Rmdn3 (Regulator of microtubule dynamics protein 3) in Rattus norvegicus

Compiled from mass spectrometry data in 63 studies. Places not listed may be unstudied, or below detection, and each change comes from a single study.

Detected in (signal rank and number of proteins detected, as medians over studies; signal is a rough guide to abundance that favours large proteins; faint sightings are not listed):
* cerebellar white matter	rank 630 of 4900 (1 study)
* cerebellum molecular layer	rank 820 of 5100 (1 study)
* blood	rank 720 of 1400 (1 study)
* kidney tubules	rank 1600 of 5900 (1 study)
* liver	rank 1200 of 3300 (13 studies, middle half 1100 to 1700)
* kidney	rank 1400 of 4000 (6 studies, 1300 to 1900)
* bone marrow mesenchymal stromal cells	rank 1900 of 7300 (1 study)
* spinal cord	rank 1800 of 5500 (4 studies, 930 to 2900)
* spermatocytes	rank 1800 of 4300 (1 study)
* hippocampus	rank 1900 of 4800 (7 studies, 1600 to 2700)
* spermatids	rank 1900 of 4200 (1 study)
* brain	rank 1700 of 3300 (7 studies, 1400 to 2400)
* nucleus accumbens	rank 2300 of 5900 (2 studies, 1900 to 2600)
* primary hepatocytes	rank 1500 of 2200 (1 study)
* lateral septum	rank 2000 of 3800 (1 study)
* INS-1E cells	rank 3300 of 10000 (1 study)
* atrial cardiomyocytes	rank 2200 of 4400 (1 study)
* neurointermediate lobe of pituitary	rank 2800 of 7400 (2 studies, 2300 to 3400)
* medial prefrontal cortex	rank 2300 of 4500 (1 study)
* lung	rank 3000 of 7600 (2 studies, 2800 to 3100)
* medial amygdala	rank 2300 of 4500 (1 study)
* cardiac fibroblasts	rank 1800 of 2800 (1 study)
* left ventricle	rank 2600 of 5400 (1 study)
* glomerulus	rank 2800 of 6200 (1 study)
* testis	rank 2000 of 2900 (3 studies, 1800 to 2200)
* left atrium	rank 2800 of 5600 (1 study)
* heart	rank 2800 of 5400 (4 studies, 2300 to 3200)
* cultured neuronal cells	rank 3100 of 6300 (1 study)
* RCS cells	rank 2300 of 3400 (1 study)
* neocortex	rank 2300 of 3300 (1 study)
* cardiomyocytes	rank 2900 of 4700 (2 studies, 2100 to 3700)
* frontal cortex	rank 3200 of 5800 (2 studies, 2900 to 3500)
* right ventricle	rank 3100 of 5300 (1 study)
* cerebral cortex	rank 2700 of 3900 (1 study)
* trigeminal ganglion	rank 3000 of 4800 (1 study)
* heart left ventricle	rank 2700 of 3900 (1 study)
* right atrium	rank 3300 of 5700 (1 study)
* cortical neurons	rank 3200 of 4700 (1 study)
* NR8383 cells	rank 3800 of 6000 (1 study)
* primitive heart tube	rank 4700 of 7100 (1 study)
* heart primordium	rank 4700 of 7200 (1 study)

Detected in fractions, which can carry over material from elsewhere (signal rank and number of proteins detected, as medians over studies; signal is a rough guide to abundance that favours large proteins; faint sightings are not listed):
* INS-1E cells, nucleus	rank 780 of 9300 (1 study)
* spermatids, manchette	rank 460 of 1700 (1 study)
* L6 myoblasts, membranes	rank 1400 of 6200 (1 study)

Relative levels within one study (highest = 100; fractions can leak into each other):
* kidney 100, testis 69, lung 45
* fractions of INS-1E cells: nucleus 100, whole 9, membranes 8

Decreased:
* bile acid diet (1% w/w, 10 days) vs control diet, in colonic epithelial cells isolated from male Wistar Munich rats: 1.4-fold (n=5)

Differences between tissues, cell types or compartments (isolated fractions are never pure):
* cardiac fibroblasts vs cardiomyocytes, in Rattus norvegicus: quantified only in fibroblasts (n=3)
* nucleus vs total lysate, in Rattus norvegicus INS-1E cells: 9.9-fold higher (n=3)
* kidney vs lung, in Rattus norvegicus: 4.6-fold higher (n=8, technical repeats)
* tubules vs glomeruli, after ex vivo perifusion, in Rattus norvegicus: 3.8-fold higher (n=3)
* liver vs brain, in Rattus norvegicus: 2.3-fold higher (n=8, technical repeats)
* lung vs kidney, in Rattus norvegicus: 2.4-fold lower (n=4)
* testis vs liver, both fresh frozen, in Rattus norvegicus: 2.4-fold lower (n=4)
* testis vs liver, in Rattus norvegicus: 2-fold lower (n=3)

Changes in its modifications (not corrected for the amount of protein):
* S46 phosphorylation (Q66H15): hyperosmotic stress vs untreated, in differentiated rat L6 myotubes: 1.7-fold higher (n=3)